**Tb927.9.11110 – U5 snRNA-associated splicing factor in Trypanosoma brucei**

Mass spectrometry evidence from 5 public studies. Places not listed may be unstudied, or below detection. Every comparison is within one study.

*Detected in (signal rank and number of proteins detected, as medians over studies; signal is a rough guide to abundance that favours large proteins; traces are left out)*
  bloodstream form [rank 1100 of 3900 (1 study)]
  cultured cells [rank 1400 of 3600 (3 studies, 900 to 1500)]

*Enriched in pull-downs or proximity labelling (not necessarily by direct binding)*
  streptavidin pull-downs from soluble fraction of Trypanosoma brucei procyclic cells | Y14-TurboID pull-down vs parental control | quantified only in Y14 (n=2)